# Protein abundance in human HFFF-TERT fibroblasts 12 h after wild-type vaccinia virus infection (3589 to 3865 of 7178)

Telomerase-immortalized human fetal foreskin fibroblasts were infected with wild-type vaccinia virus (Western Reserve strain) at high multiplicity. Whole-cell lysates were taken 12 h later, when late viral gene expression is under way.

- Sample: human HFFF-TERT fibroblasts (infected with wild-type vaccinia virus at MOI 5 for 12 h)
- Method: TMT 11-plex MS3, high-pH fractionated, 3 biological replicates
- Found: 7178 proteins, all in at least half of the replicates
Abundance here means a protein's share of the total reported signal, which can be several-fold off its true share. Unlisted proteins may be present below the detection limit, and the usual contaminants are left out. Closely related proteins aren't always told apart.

3589. GNA11: 60 ppm
3590. PTPN9: 60 ppm
3591. PPP6R1: 60 ppm
3592. PPIP5K1: 59 ppm
3593. DR1: 59 ppm
3594. DIPK1A: 59 ppm
3595. SHOC2: 59 ppm
3596. HPF1: 59 ppm
3597. CCNK: 59 ppm
3598. BAG5: 59 ppm
3599. BCAT2: 59 ppm
3600. DENND1A: 59 ppm
3601. ADO: 59 ppm
3602. WASF1: 59 ppm
3603. FOXK2: 59 ppm
3604. ITPR1: 59 ppm
3605. RILPL1: 59 ppm
3606. MCU: 59 ppm
3607. TSC1: 59 ppm
3608. WBP2: 59 ppm
3609. NUBP1: 59 ppm
3610. DPF2: 59 ppm
3611. DHFR: 59 ppm
3612. GHITM: 59 ppm
3613. MRPL20: 59 ppm
3614. SMPD4: 59 ppm
3615. MTHFS: 59 ppm
3616. RABGGTB: 59 ppm
3617. GRAMD2B: 59 ppm
3618. MLST8: 59 ppm
3619. TSC22D1: 59 ppm
3620. PRPF18: 59 ppm
3621. ZNF644: 59 ppm
3622. COX7C: 59 ppm
3623. RBPMS: 59 ppm
3624. EFNB2: 59 ppm
3625. LRCH3: 58 ppm
3626. SEC11A: 58 ppm
3627. LLGL1: 58 ppm
3628. NDUFA7: 58 ppm
3629. DNAJC1: 58 ppm
3630. POFUT2: 58 ppm
3631. HMOX1: 58 ppm
3632. LEO1: 58 ppm
3633. SCAMP3: 58 ppm
3634. DPM1: 58 ppm
3635. NSA2: 58 ppm
3636. BABAM1: 58 ppm
3637. RNF214: 58 ppm
3638. MAP2K4: 58 ppm
3639. B3GLCT: 58 ppm
3640. CISD1: 58 ppm
3641. GTF3C4: 58 ppm
3642. EVI5: 58 ppm
3643. ATP12A: 58 ppm
3644. MAPK8IP3: 58 ppm
3645. PPP1R11: 58 ppm
3646. GNA13: 58 ppm
3647. HARS2: 58 ppm
3648. ATP6V0A1: 58 ppm
3649. RETSAT: 58 ppm
3650. EDEM3: 58 ppm
3651. DHTKD1: 58 ppm
3652. MRI1: 58 ppm
3653. OPG024 from Vaccinia virus: 58 ppm
3654. OSBPL2: 58 ppm
3655. SQLE: 57 ppm
3656. NTAN1: 57 ppm
3657. MCUB: 57 ppm
3658. PRPSAP1: 57 ppm
3659. DYNLL2: 57 ppm
3660. TST: 57 ppm
3661. RAB13: 57 ppm
3662. ZNF609: 57 ppm
3663. RTF2: 57 ppm
3664. RELA: 57 ppm
3665. OPG115 from Vaccinia virus: 57 ppm
3666. CCNH: 57 ppm
3667. OSTM1: 57 ppm
3668. NCK1: 57 ppm
3669. SSU72: 57 ppm
3670. NUAK1: 57 ppm
3671. HMGN3: 57 ppm
3672. NT5DC3: 57 ppm
3673. SYNJ1: 57 ppm
3674. LXN: 57 ppm
3675. STAU2: 57 ppm
3676. PDK1: 57 ppm
3677. GALNT6: 57 ppm
3678. SYPL1: 57 ppm
3679. MTRR: 57 ppm
3680. CAND2: 57 ppm
3681. MTPAP: 57 ppm
3682. ADPRS: 57 ppm
3683. HACD3: 57 ppm
3684. VACWR178 from Vaccinia virus: 57 ppm
3685. CISD2: 57 ppm
3686. NECTIN2: 57 ppm
3687. OPHN1: 56 ppm
3688. NDUFB8: 56 ppm
3689. DUSP3: 56 ppm
3690. ARF6: 56 ppm
3691. NDST1: 56 ppm
3692. PAXBP1: 56 ppm
3693. SLC12A6: 56 ppm
3694. SLC8A1: 56 ppm
3695. CNPY4: 56 ppm
3696. KCTD9: 56 ppm
3697. ARB2A: 56 ppm
3698. DCTN3: 56 ppm
3699. DDT: 56 ppm
3700. TACC3: 56 ppm
3701. SPC25: 56 ppm
3702. ACP1: 56 ppm
3703. STX12: 56 ppm
3704. MT1E: 56 ppm
3705. WBP4: 56 ppm
3706. ATE1: 56 ppm
3707. EXD2: 56 ppm
3708. ACSS2: 56 ppm
3709. EML1: 56 ppm
3710. PAFAH1B2: 56 ppm
3711. PPIG: 56 ppm
3712. RBM15B: 56 ppm
3713. OPG050 from Vaccinia virus: 56 ppm
3714. EMC3: 56 ppm
3715. RBIS: 56 ppm
3716. FNTA: 56 ppm
3717. ATG2B: 56 ppm
3718. HYPK: 56 ppm
3719. AVEN: 56 ppm
3720. BNIP1: 56 ppm
3721. JUNB: 56 ppm
3722. MPP1: 56 ppm
3723. TANK: 56 ppm
3724. NDUFB5: 55 ppm
3725. IMP3: 55 ppm
3726. TTC39C: 55 ppm
3727. RAB30: 55 ppm
3728. TRIM33: 55 ppm
3729. FAH: 55 ppm
3730. TBC1D4: 55 ppm
3731. ATP6V1F: 55 ppm
3732. INPP5A: 55 ppm
3733. GTF3C5: 55 ppm
3734. CCZ1B: 55 ppm
3735. CYB5A: 55 ppm
3736. CNOT4: 55 ppm
3737. SOWAHC: 55 ppm
3738. POLD2: 55 ppm
3739. UCHL3: 55 ppm
3740. TRAPPC11: 55 ppm
3741. DYNLT1: 55 ppm
3742. AKT3: 55 ppm
3743. ZNF281: 55 ppm
3744. NSMCE2: 55 ppm
3745. TAPBP: 55 ppm
3746. TSPYL5: 55 ppm
3747. UBE2D3: 55 ppm
3748. BCKDHB: 55 ppm
3749. N4BP1: 55 ppm
3750. DNAJC16: 55 ppm
3751. OPG082 from Vaccinia virus: 55 ppm
3752. ATP5IF1: 55 ppm
3753. UBA7: 55 ppm
3754. RRP8: 55 ppm
3755. GPATCH2: 55 ppm
3756. PIK3R1: 55 ppm
3757. SLC2A1: 55 ppm
3758. MTRES1: 55 ppm
3759. SNX8: 54 ppm
3760. NAPRT: 54 ppm
3761. MEMO1: 54 ppm
3762. MED12: 54 ppm
3763. FLYWCH2: 54 ppm
3764. NEK1: 54 ppm
3765. POLR1B: 54 ppm
3766. SERPINB9: 54 ppm
3767. MFN2: 54 ppm
3768. HSBP1: 54 ppm
3769. HIBCH: 54 ppm
3770. RNASEH2B: 54 ppm
3771. TMED5: 54 ppm
3772. SPIN1: 54 ppm
3773. OPG116 from Vaccinia virus: 54 ppm
3774. NUDT4: 54 ppm
3775. NFIA: 54 ppm
3776. VIPAS39: 54 ppm
3777. KDM2A: 54 ppm
3778. CMC1: 54 ppm
3779. GLCE: 54 ppm
3780. ABHD14B: 54 ppm
3781. GNL3L: 54 ppm
3782. PRPF39: 54 ppm
3783. COPZ2: 54 ppm
3784. AMOTL2: 54 ppm
3785. DCP1A: 54 ppm
3786. CCDC12: 54 ppm
3787. INTS14: 54 ppm
3788. EXOSC9: 54 ppm
3789. CASC3: 54 ppm
3790. POLR2M: 54 ppm
3791. GCLM: 54 ppm
3792. CIAO1: 54 ppm
3793. PDP1: 54 ppm
3794. PHKB: 54 ppm
3795. LRRC8C: 54 ppm
3796. TGFBI: 54 ppm
3797. PIEZO1: 54 ppm
3798. TRMT1L: 54 ppm
3799. PRPS2: 54 ppm
3800. MIPEP: 54 ppm
3801. ERCC5: 54 ppm
3802. USP25: 54 ppm
3803. TCEA3: 54 ppm
3804. MAPKAP1: 53 ppm
3805. SMYD3: 53 ppm
3806. SNX17: 53 ppm
3807. DDX51: 53 ppm
3808. HACD2: 53 ppm
3809. OPG073 from Vaccinia virus: 53 ppm
3810. RABGGTA: 53 ppm
3811. RPP40: 53 ppm
3812. FADS2: 53 ppm
3813. INTS12: 53 ppm
3814. JMJD1C: 53 ppm
3815. CNOT10: 53 ppm
3816. TNFAIP2: 53 ppm
3817. FADS1: 53 ppm
3818. VRK2: 53 ppm
3819. CARS2: 53 ppm
3820. TBL1X: 53 ppm
3821. PLA2G4A: 53 ppm
3822. ABI1: 53 ppm
3823. HIP1R: 53 ppm
3824. TPP1: 53 ppm
3825. TOMM6: 53 ppm
3826. DCAF7: 53 ppm
3827. PLAU: 53 ppm
3828. RAB11FIP1: 53 ppm
3829. CYLD: 53 ppm
3830. CTU2: 53 ppm
3831. BRD3: 53 ppm
3832. RASSF8: 53 ppm
3833. TRAFD1: 53 ppm
3834. CIAO2B: 53 ppm
3835. NELFE: 53 ppm
3836. TRIM3: 53 ppm
3837. LMAN2L: 53 ppm
3838. TTC28: 53 ppm
3839. THOC3: 53 ppm
3840. TEAD1: 53 ppm
3841. POGLUT2: 53 ppm
3842. TRAF6: 53 ppm
3843. FYTTD1: 53 ppm
3844. TM9SF1: 53 ppm
3845. ADCY9: 53 ppm
3846. WNT5B: 53 ppm
3847. SPCS1: 53 ppm
3848. SMURF2: 53 ppm
3849. TRAPPC3: 53 ppm
3850. TCF25: 53 ppm
3851. POLD1: 53 ppm
3852. FUCA1: 53 ppm
3853. NEGR1: 53 ppm
3854. MDK: 53 ppm
3855. DSEL: 52 ppm
3856. FBXW11: 52 ppm
3857. NDUFA9: 52 ppm
3858. MED6: 52 ppm
3859. DLG2: 52 ppm
3860. TMEM209: 52 ppm
3861. ABLIM3: 52 ppm
3862. CHMP5: 52 ppm
3863. SPC24: 52 ppm
3864. ALS2: 52 ppm
3865. RB1CC1: 52 ppm